Title: Whole-cell proteome of human EA.hy926 endothelial cells carrying a light-inducible Akt1 system, kept in the dark (rows 1–337 of 6747)

EA.hy926 is a human endothelial hybrid line made by fusing umbilical vein endothelial cells with A549 lung carcinoma cells. These cells stably express two optogenetic parts. One is Akt1 fused to the blue-light-sensitive CRY2 domain and mCherry; the other is a membrane-anchored CIBN-CAAX partner tagged with GFP. Blue light recruits Akt1 to the plasma membrane, where it is activated; the cells sampled here were serum-starved in phenol red-free medium and kept in darkness, then lysed whole in urea buffer.

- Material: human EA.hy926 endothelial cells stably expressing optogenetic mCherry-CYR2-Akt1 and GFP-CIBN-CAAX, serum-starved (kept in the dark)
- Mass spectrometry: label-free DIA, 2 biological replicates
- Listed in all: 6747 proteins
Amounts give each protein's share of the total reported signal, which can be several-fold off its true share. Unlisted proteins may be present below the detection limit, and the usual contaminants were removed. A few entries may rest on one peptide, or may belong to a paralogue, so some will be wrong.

Rank	Gene	Accession	Protein	Share (%)
1	H2BC18/H2BC9	Q5QNW6	Histone H2B type 2-F	3.7
2	ACTB	P60709	Actin, cytoplasmic 1	2.8
3	H2AC4/H2AC11/H2AC7/…	P04908	Histone H2A type 1-B/E	1.9
4	VIM	P08670	Vimentin	1.7
5	EEF1A1	P68104	Elongation factor 1-alpha 1	1.3
6	GAPDH	P04406	Glyceraldehyde-3-phosphate dehydrogenase	1.3
7	TUBA1A	Q71U36	Tubulin alpha-1A chain	0.9
8	S100A6	P06703	Protein S100-A6	0.86
9	ENO1	P06733	Alpha-enolase	0.81
10	KRT8	P05787	Keratin, type II cytoskeletal 8	0.63
11	LDHB	P07195	L-lactate dehydrogenase B chain	0.61
12	ANXA2	P07355	Annexin A2	0.61
13	PKM	P14618	Pyruvate kinase PKM	0.59
14	PPIA	P62937	Peptidyl-prolyl cis-trans isomerase A	0.56
15	HSP90AB1	P08238	Heat shock protein HSP 90-beta	0.51
16	CFL1	P23528	Cofilin-1	0.51
17	LMNA	P02545	Prelamin-A/C	0.51
18	TUBB4B	P68371	Tubulin beta-4B chain	0.49
19	ANXA5	P08758	Annexin A5	0.49
20	RPS27A	P62979	Ubiquitin-ribosomal protein eS31 fusion protein	0.45
21	HSPA8	P11142	Heat shock cognate 71 kDa protein	0.42
22	HSPA1A/HSPA1B	P0DMV8	Heat shock 70 kDa protein 1A	0.42
23	H3C15	Q71DI3	Histone H3.2	0.42
24	LDHA	P00338	L-lactate dehydrogenase A chain	0.39
25	PFN1	P07737	Profilin-1	0.38
26	PRDX1	Q06830	Peroxiredoxin-1	0.37
27	TGM2	P21980	Protein-glutamine gamma-glutamyltransferase 2	0.36
28	HNRNPC	P07910	Heterogeneous nuclear ribonucleoproteins C1/C2	0.35
29	H4C1	P62805	Histone H4	0.34
30	KRT18	P05783	Keratin, type I cytoskeletal 18	0.34
31	HNRNPA2B1	P22626	Heterogeneous nuclear ribonucleoproteins A2/B1	0.32
32	NME2	P22392	Nucleoside diphosphate kinase B	0.3
33	ALDOA	P04075	Fructose-bisphosphate aldolase A	0.3
34	HSPB1	P04792	Heat shock protein beta-1	0.3
35	NPM1	P06748	Nucleophosmin	0.29
36	HNRNPA1	P09651	Heterogeneous nuclear ribonucleoprotein A1	0.28
37	GSTO1	P78417	Glutathione S-transferase omega-1	0.28
38	HSPA5	P11021	Endoplasmic reticulum chaperone BiP	0.28
39	HSP90AA1	P07900	Heat shock protein HSP 90-alpha	0.27
40	TPI1	P60174	Triosephosphate isomerase	0.27
41	MSN	P26038	Moesin	0.26
42	RDX	P35241	Radixin	0.25
43	TMSB4X	P62328	Thymosin beta-4	0.25
44	LGALS1	P09382	Galectin-1	0.24
45	S100A10	P60903	Protein S100-A10	0.24
46	PTMA	P06454	Prothymosin alpha	0.23
47	HNRNPK	P61978	Heterogeneous nuclear ribonucleoprotein K	0.23
48	AHNAK	Q09666	Neuroblast differentiation-associated protein AHNAK	0.22
49	HSP90B1	P14625	Endoplasmin	0.22
50	EEF2	P13639	Elongation factor 2	0.21
51	ACTA1	P68133	Actin, alpha skeletal muscle	0.2
52	MIF	P14174	Macrophage migration inhibitory factor	0.2
53	TPM4	P67936	Tropomyosin alpha-4 chain	0.2
54	EIF5A	P63241	Eukaryotic translation initiation factor 5A-1	0.2
55	NCL	P19338	Nucleolin	0.2
56	TMSB10	P63313	Thymosin beta-10	0.19
57	YWHAB	P31946	14-3-3 protein beta/alpha	0.19
58	RAN	P62826	GTP-binding nuclear protein Ran	0.19
59	GSTP1	P09211	Glutathione S-transferase P	0.19
60	TUBB6	Q9BUF5	Tubulin beta-6 chain	0.19
61	PLEC	Q15149	Plectin	0.19
62	SLC25A5	P05141	ADP/ATP translocase 2	0.19
63	RPLP2	P05387	Large ribosomal subunit protein P2	0.17
64	FKBP1A	P62942	Peptidyl-prolyl cis-trans isomerase FKBP1A	0.17
65	ACTN1	P12814	Alpha-actinin-1	0.16
66	TUBA4A	P68366	Tubulin alpha-4A chain	0.16
67	H2AC21	Q8IUE6	Histone H2A type 2-B	0.16
68	TPM3	P06753	Tropomyosin alpha-3 chain	0.16
69	RPS25	P62851	Small ribosomal subunit protein eS25	0.16
70	RECQL	P46063	ATP-dependent DNA helicase Q1	0.16
71	AKR1B1	P15121	Aldo-keto reductase family 1 member B1	0.16
72	TXN	P10599	Thioredoxin	0.16
73	HMGA1	P17096	High mobility group protein HMG-I/HMG-Y	0.15
74	TUBB2A	Q13885	Tubulin beta-2A chain	0.15
75	KRT7	P08729	Keratin, type II cytoskeletal 7	0.14
76	LMNB2	Q03252	Lamin-B2	0.14
77	FLNB	O75369	Filamin-B	0.14
78	HSPE1	P61604	10 kDa heat shock protein, mitochondrial	0.14
79	CYP11B2	P19099	Cytochrome P450 11B2, mitochondrial	0.14
80	FLNA	P21333	Filamin-A	0.14
81	RPSA	P08865	Small ribosomal subunit protein uS2	0.13
82	ATP5F1A	P25705	ATP synthase F(1) complex subunit alpha, mitochondrial	0.13
83	RPS18	P62269	Small ribosomal subunit protein uS13	0.13
84	SRSF1	Q07955	Serine/arginine-rich splicing factor 1	0.13
85	ANXA1	P04083	Annexin A1	0.13
86	MDH2	P40926	Malate dehydrogenase, mitochondrial	0.13
87	CALR	P27797	Calreticulin	0.13
88	ILF2	Q12905	Interleukin enhancer-binding factor 2	0.13
89	S100A11	P31949	Protein S100-A11	0.13
90	STMN1	P16949	Stathmin	0.13
91	RPS19	P39019	Small ribosomal subunit protein eS19	0.13
92	PCBP2	Q15366	Poly(rC)-binding protein 2	0.13
93	PGAM1	P18669	Phosphoglycerate mutase 1	0.13
94	EIF4A1	P60842	Eukaryotic initiation factor 4A-I	0.12
95	RACK1	P63244	Small ribosomal subunit protein RACK1	0.12
96	PGK1	P00558	Phosphoglycerate kinase 1	0.12
97	NAP1L1	P55209	Nucleosome assembly protein 1-like 1	0.12
98	TRIM28	Q13263	Transcription intermediary factor 1-beta	0.12
99	PDIA6	Q15084	Protein disulfide-isomerase A6	0.12
100	PTGES3	Q15185	Prostaglandin E synthase 3	0.12
101	HNRNPM	P52272	Heterogeneous nuclear ribonucleoprotein M	0.12
102	CALM1/CALM2/CALM3	P0DP23	Calmodulin-1	0.12
103	PPIB	P23284	Peptidyl-prolyl cis-trans isomerase B	0.12
104	TKT	P29401	Transketolase	0.12
105	HSPD1	P10809	60 kDa heat shock protein, mitochondrial	0.12
106	ATP5F1B	P06576	ATP synthase F(1) complex subunit beta, mitochondrial	0.12
107	PRDX6	P30041	Peroxiredoxin-6	0.11
108	PDIA3	P30101	Protein disulfide-isomerase A3	0.11
109	RPL30	P62888	Large ribosomal subunit protein eL30	0.11
110	HNRNPH1	P31943	Heterogeneous nuclear ribonucleoprotein H	0.11
111	RPL12	P30050	Large ribosomal subunit protein uL11	0.11
112	SFPQ	P23246	Splicing factor, proline- and glutamine-rich	0.11
113	TAF15	Q92804	TATA-binding protein-associated factor 2N	0.11
114	PCBP1	Q15365	Poly(rC)-binding protein 1	0.11
115	CTSB	P07858	Cathepsin B	0.11
116	GOT2	P00505	Aspartate aminotransferase, mitochondrial	0.11
117	EFTUD2	Q15029	116 kDa U5 small nuclear ribonucleoprotein component	0.11
118	RPS3	P23396	Small ribosomal subunit protein uS3	0.11
119	RPL6	Q02878	Large ribosomal subunit protein eL6	0.11
120	HNRNPU	Q00839	Heterogeneous nuclear ribonucleoprotein U	0.11
121	NONO	Q15233	Non-POU domain-containing octamer-binding protein	0.11
122	HNRNPDL	O14979	Heterogeneous nuclear ribonucleoprotein D-like	0.11
123	MYH9	P35579	Myosin-9	0.11
124	PLS3	P13797	Plastin-3	0.1
125	DPYSL2	Q16555	Dihydropyrimidinase-related protein 2	0.1
126	HNRNPD	Q14103	Heterogeneous nuclear ribonucleoprotein D0	0.1
127	CKAP4	Q07065	Cytoskeleton-associated protein 4	0.1
128	UCHL1	P09936	Ubiquitin carboxyl-terminal hydrolase isozyme L1	0.1
129	RPS13	P62277	Small ribosomal subunit protein uS15	0.1
130	PABPC1	P11940	Polyadenylate-binding protein 1	0.1
131	HSP90AB2P	Q58FF8	Putative heat shock protein HSP 90-beta 2	0.1
132	CSTF2	P33240	Cleavage stimulation factor subunit 2	0.1
133	RPS20	P60866	Small ribosomal subunit protein uS10	0.1
134	RPS4X	P62701	Small ribosomal subunit protein eS4, X isoform	0.1
135	SH3BGRL3	Q9H299	SH3 domain-binding glutamic acid-rich-like protein 3	0.099
136	DDX5	P17844	Probable ATP-dependent RNA helicase DDX5	0.099
137	RPL11	P62913	Large ribosomal subunit protein uL5	0.099
138	RPS12	P25398	Small ribosomal subunit protein eS12	0.099
139	EEF1G	P26641	Elongation factor 1-gamma	0.098
140	P4HB	P07237	Protein disulfide-isomerase	0.098
141	DDX39B	Q13838	Spliceosome RNA helicase DDX39B	0.097
142	RPS14	P62263	Small ribosomal subunit protein uS11	0.097
143	ILF3	Q12906	Interleukin enhancer-binding factor 3	0.097
144	HSPA9	P38646	Stress-70 protein, mitochondrial	0.096
145	CCT3	P49368	T-complex protein 1 subunit gamma	0.096
146	CALU	O43852	Calumenin	0.094
147	DHX9	Q08211	ATP-dependent RNA helicase A	0.092
148	HNRNPA3	P51991	Heterogeneous nuclear ribonucleoprotein A3	0.092
149	DSTN	P60981	Destrin	0.089
150	UBA1	P22314	Ubiquitin-like modifier-activating enzyme 1	0.089
151	RPS10	P46783	Small ribosomal subunit protein eS10	0.088
152	AHCY	P23526	Adenosylhomocysteinase	0.087
153	MAN2C1	Q9NTJ4	Alpha-mannosidase 2C1	0.087
154	CLTC	Q00610	Clathrin heavy chain 1	0.087
155	DPYSL3	Q14195	Dihydropyrimidinase-related protein 3	0.087
156	H2BC11	P06899	Histone H2B type 1-J	0.087
157	VDAC1	P21796	Non-selective voltage-gated ion channel VDAC1	0.087
158	CAVIN1	Q6NZI2	Caveolae-associated protein 1	0.087
159	KHSRP	Q92945	Far upstream element-binding protein 2	0.086
160	PA2G4	Q9UQ80	Proliferation-associated protein 2G4	0.086
161	MYOF	Q9NZM1	Myoferlin	0.086
162	HNRNPA0	Q13151	Heterogeneous nuclear ribonucleoprotein A0	0.086
163	MVP	Q14764	Major vault protein	0.086
164	CS	O75390	Citrate synthase, mitochondrial	0.086
165	SRSF2	Q01130	Serine/arginine-rich splicing factor 2	0.085
166	YWHAE	P62258	14-3-3 protein epsilon	0.085
167	GANAB	Q14697	Neutral alpha-glucosidase AB	0.085
168	PDIA4	P13667	Protein disulfide-isomerase A4	0.084
169	RPS3A	P61247	Small ribosomal subunit protein eS1	0.084
170	TALDO1	P37837	Transaldolase	0.084
171	STIP1	P31948	Stress-induced-phosphoprotein 1	0.084
172	EEF1D	P29692	Elongation factor 1-delta	0.084
173	AKT1	P31749	RAC-alpha serine/threonine-protein kinase	0.083
174	ACTN4	O43707	Alpha-actinin-4	0.083
175	RPLP0	P05388	Large ribosomal subunit protein uL10	0.083
176	SET	Q01105	Protein SET	0.083
177	PODXL	O00592	Podocalyxin	0.082
178	RNH1	P13489	Ribonuclease inhibitor	0.082
179	SLC25A3	Q00325	Solute carrier family 25 member 3	0.082
180	TPD52L2	O43399	Tumor protein D54	0.082
181	YBX1	P67809	Y-box-binding protein 1	0.082
182	PTMS	P20962	Parathymosin	0.081
183	PNP	P00491	Purine nucleoside phosphorylase	0.08
184	RPS15A	P62244	Small ribosomal subunit protein uS8	0.08
185	CAPN2	P17655	Calpain-2 catalytic subunit	0.08
186	VAT1	Q99536	Synaptic vesicle membrane protein VAT-1 homolog	0.079
187	SERPINH1	P50454	Serpin H1	0.079
188	MDH1	P40925	Malate dehydrogenase, cytoplasmic	0.078
189	POLA1	P09884	DNA polymerase alpha catalytic subunit	0.078
190	RPL22	P35268	Large ribosomal subunit protein eL22	0.078
191	PEBP1	P30086	Phosphatidylethanolamine-binding protein 1	0.077
192	CSE1L	P55060	Exportin-2	0.077
193	ANPEP	P15144	Aminopeptidase N	0.077
194	RPS2	P15880	Small ribosomal subunit protein uS5	0.077
195	SYNCRIP	O60506	Heterogeneous nuclear ribonucleoprotein Q	0.077
196	RPL13	P26373	Large ribosomal subunit protein eL13	0.076
197	ANP32A	P39687	Acidic leucine-rich nuclear phosphoprotein 32 family member A	0.076
198	MYH14	Q7Z406	Myosin-14	0.076
199	HSPA4	P34932	Heat shock 70 kDa protein 4	0.075
200	PCNA	P12004	Proliferating cell nuclear antigen	0.075
201	TAGLN2	P37802	Transgelin-2	0.075
202	RPS21	P63220	Small ribosomal subunit protein eS21	0.074
203	DDX3X	O00571	ATP-dependent RNA helicase DDX3X	0.074
204	H1-2	P16403	Histone H1.2	0.074
205	FEN1	P39748	Flap endonuclease 1	0.074
206	PRKCSH	P14314	Glucosidase 2 subunit beta	0.073
207	BANF1	O75531	Barrier-to-autointegration factor	0.073
208	MTHFD1	P11586	C-1-tetrahydrofolate synthase, cytoplasmic	0.073
209	HAS1	Q92839	Hyaluronan synthase 1	0.073
210	PRDX5	P30044	Peroxiredoxin-5, mitochondrial	0.072
211	CAV1	Q03135	Caveolin-1	0.072
212	RPS16	P62249	Small ribosomal subunit protein uS9	0.072
213	LMNB1	P20700	Lamin-B1	0.072
214	SNRPD3	P62318	Small nuclear ribonucleoprotein Sm D3	0.072
215	RPS6	P62753	Small ribosomal subunit protein eS6	0.072
216	FASN	P49327	Fatty acid synthase	0.072
217	ARF3	P61204	ADP-ribosylation factor 3	0.071
218	RPL4	P36578	Large ribosomal subunit protein uL4	0.071
219	FSCN1	Q16658	Fascin	0.071
220	SHMT2	P34897	Serine hydroxymethyltransferase, mitochondrial	0.071
221	PLIN3	O60664	Perilipin-3	0.071
222	RPL10A	P62906	Large ribosomal subunit protein uL1	0.071
223	RPS5	P46782	Small ribosomal subunit protein uS7	0.071
224	MYL6	P60660	Myosin light polypeptide 6	0.07
225	RPS28	P62857	Small ribosomal subunit protein eS28	0.07
226	HMGA2	P52926	High mobility group protein HMGI-C	0.07
227	RHOC	P08134	Rho-related GTP-binding protein RhoC	0.07
228	PSMA6	P60900	Proteasome subunit alpha type-6	0.07
229	EIF6	P56537	Eukaryotic translation initiation factor 6	0.069
230	RPL35	P42766	Large ribosomal subunit protein uL29	0.069
231	CCT2	P78371	T-complex protein 1 subunit beta	0.069
232	RPL23	P62829	Large ribosomal subunit protein uL14	0.068
233	LASP1	Q14847	LIM and SH3 domain protein 1	0.068
234	PARK7	Q99497	Parkinson disease protein 7	0.068
235	TUFM	P49411	Elongation factor Tu, mitochondrial	0.068
236	ETFB	P38117	Electron transfer flavoprotein subunit beta	0.067
237	ARHGDIA	P52565	Rho GDP-dissociation inhibitor 1	0.067
238	VCP	P55072	Transitional endoplasmic reticulum ATPase	0.067
239	ARF4	P18085	ADP-ribosylation factor 4	0.067
240	CCT7	Q99832	T-complex protein 1 subunit eta	0.067
241	PSME1	Q06323	Proteasome activator complex subunit 1	0.067
242	RPS8	P62241	Small ribosomal subunit protein eS8	0.066
243	EIF2S1	P05198	Eukaryotic translation initiation factor 2 subunit 1	0.066
244	TUBB	P07437	Tubulin beta chain	0.066
245	RPL18	Q07020	Large ribosomal subunit protein eL18	0.065
246	HINT1	P49773	Adenosine 5'-monophosphoramidase HINT1	0.065
247	SRSF3	P84103	Serine/arginine-rich splicing factor 3	0.064
248	AK1	P00568	Adenylate kinase isoenzyme 1	0.064
249	SND1	Q7KZF4	Staphylococcal nuclease domain-containing protein 1	0.064
250	TMPO	P42166	Lamina-associated polypeptide 2, isoform alpha	0.064
251	YWHAG	P61981	14-3-3 protein gamma	0.064
252	ALDOC	P09972	Fructose-bisphosphate aldolase C	0.063
253	EHD1	Q9H4M9	EH domain-containing protein 1	0.062
254	PGD	P52209	6-phosphogluconate dehydrogenase, decarboxylating	0.062
255	CD59	P13987	CD59 glycoprotein	0.062
256	NME1	P15531	Nucleoside diphosphate kinase A	0.062
257	FLNC	Q14315	Filamin-C	0.062
258	CCT8	P50990	T-complex protein 1 subunit theta	0.061
259	GDI2	P50395	Rab GDP dissociation inhibitor beta	0.061
260	MCM3	P25205	DNA replication licensing factor MCM3	0.061
261	PSMA4	P25789	Proteasome subunit alpha type-4	0.061
262	SRSF9	Q13242	Serine/arginine-rich splicing factor 9	0.061
263	COTL1	Q14019	Coactosin-like protein	0.061
264	TUBAL3	A6NHL2	Tubulin alpha chain-like 3	0.061
265	RALY	Q9UKM9	RNA-binding protein Raly	0.06
266	TCP1	P17987	T-complex protein 1 subunit alpha	0.06
267	UBE2V1	Q13404	Ubiquitin-conjugating enzyme E2 variant 1	0.06
268	MYL6B	P14649	Myosin light chain 6B	0.06
269	GPI	P06744	Glucose-6-phosphate isomerase	0.06
270	RPL27A	P46776	Large ribosomal subunit protein uL15	0.059
271	GLUD1	P00367	Glutamate dehydrogenase 1, mitochondrial	0.059
272	RAC1	P63000	Ras-related C3 botulinum toxin substrate 1	0.059
273	NACA	E9PAV3	Nascent polypeptide-associated complex subunit alpha, muscle-specific form	0.059
274	MAPK1IP1L	Q8NDC0	MAPK-interacting and spindle-stabilizing protein-like	0.059
275	NOS3	P29474	Nitric oxide synthase 3	0.059
276	DLST	P36957	Dihydrolipoyllysine-residue succinyltransferase component of 2-oxoglutarate dehydrogenase complex, mitochondrial	0.058
277	MYH11	P35749	Myosin-11	0.058
278	NSFL1C	Q9UNZ2	NSFL1 cofactor p47	0.058
279	TXNDC17	Q9BRA2	Thioredoxin domain-containing protein 17	0.058
280	RPL3	P39023	Large ribosomal subunit protein uL3	0.058
281	VDAC2	P45880	Non-selective voltage-gated ion channel VDAC2	0.058
282	RTN4	Q9NQC3	Reticulon-4	0.058
283	CLIC1	O00299	Chloride intracellular channel protein 1	0.058
284	RPL23A	P62750	Large ribosomal subunit protein uL23	0.057
285	C1QBP	Q07021	Complement component 1 Q subcomponent-binding protein, mitochondrial	0.057
286	ELOB	Q15370	Elongin-B	0.057
287	PTBP1	P26599	Polypyrimidine tract-binding protein 1	0.057
288	UBE2N	P61088	Ubiquitin-conjugating enzyme E2 N	0.057
289	OAT	P04181	Ornithine aminotransferase, mitochondrial	0.057
290	NUTF2	P61970	Nuclear transport factor 2	0.057
291	RAB11A	P62491	Ras-related protein Rab-11A	0.057
292	TXNRD1	Q16881	Thioredoxin reductase 1, cytoplasmic	0.057
293	NQO1	P15559	NAD(P)H dehydrogenase [quinone] 1	0.057
294	YWHAZ	P63104	14-3-3 protein zeta/delta	0.056
295	APEX1	P27695	DNA repair nuclease/redox regulator APEX1	0.056
296	XRCC6	P12956	X-ray repair cross-complementing protein 6	0.056
297	PSAP	P07602	Prosaposin	0.055
298	CCT4	P50991	T-complex protein 1 subunit delta	0.055
299	MATR3	P43243	Matrin-3	0.055
300	IMPDH2	P12268	Inosine-5'-monophosphate dehydrogenase 2	0.055
301	CCT6A	P40227	T-complex protein 1 subunit zeta	0.055
302	PSMB6	P28072	Proteasome subunit beta type-6	0.055
303	CCAR2	Q8N163	Cell cycle and apoptosis regulator protein 2	0.054
304	RPL9	P32969	Large ribosomal subunit protein uL6	0.054
305	ALDH7A1	P49419	Alpha-aminoadipic semialdehyde dehydrogenase	0.054
306	SF3B3	Q15393	Splicing factor 3B subunit 3	0.054
307	G3BP1	Q13283	Ras GTPase-activating protein-binding protein 1	0.054
308	ATP1A1	P05023	Sodium/potassium-transporting ATPase subunit alpha-1	0.054
309	SF3B2	Q13435	Splicing factor 3B subunit 2	0.054
310	PSMA7	O14818	Proteasome subunit alpha type-7	0.054
311	RPL31	P62899	Large ribosomal subunit protein eL31	0.053
312	ENO3	P13929	Beta-enolase	0.053
313	IQGAP1	P46940	Ras GTPase-activating-like protein IQGAP1	0.053
314	EIF3C	Q99613	Eukaryotic translation initiation factor 3 subunit C	0.053
315	PRDX3	P30048	Thioredoxin-dependent peroxide reductase, mitochondrial	0.053
316	WDR1	O75083	WD repeat-containing protein 1	0.053
317	FBL	P22087	rRNA 2'-O-methyltransferase fibrillarin	0.053
318	RPS7	P62081	Small ribosomal subunit protein eS7	0.053
319	RPL7	P18124	Large ribosomal subunit protein uL30	0.053
320	ELAVL1	Q15717	ELAV-like protein 1	0.052
321	TOP2B	Q02880	DNA topoisomerase 2-beta	0.052
322	LGALS3	P17931	Galectin-3	0.052
323	RPL8	P62917	Large ribosomal subunit protein uL2	0.052
324	EHD3	Q9NZN3	EH domain-containing protein 3	0.052
325	CAPNS1	P04632	Calpain small subunit 1	0.052
326	AHSA1	O95433	Activator of 90 kDa heat shock protein ATPase homolog 1	0.052
327	PHB1	P35232	Prohibitin 1	0.052
328	CCT5	P48643	T-complex protein 1 subunit epsilon	0.052
329	G6PD	P11413	Glucose-6-phosphate 1-dehydrogenase	0.052
330	RPL36	Q9Y3U8	Large ribosomal subunit protein eL36	0.051
331	VCL	P18206	Vinculin	0.051
332	TLN1	Q9Y490	Talin-1	0.051
333	NEDD8	Q15843	Ubiquitin-like protein NEDD8	0.051
334	SRSF6	Q13247	Serine/arginine-rich splicing factor 6	0.051
335	CTSD	P07339	Cathepsin D	0.05
336	FUS	P35637	RNA-binding protein FUS	0.05
337	ENG	P17813	Endoglin	0.05

Histones, actin, vimentin and glycolytic enzymes such as GAPDH, enolase and pyruvate kinase dominate the list, as expected for a proliferating cultured line. Keratins 8 and 18 are also among the most abundant proteins, which fits the epithelial A549 parent of this hybrid line rather than primary endothelium. Transglutaminase 2, galectin-1 and several annexins and S100 proteins are prominent too.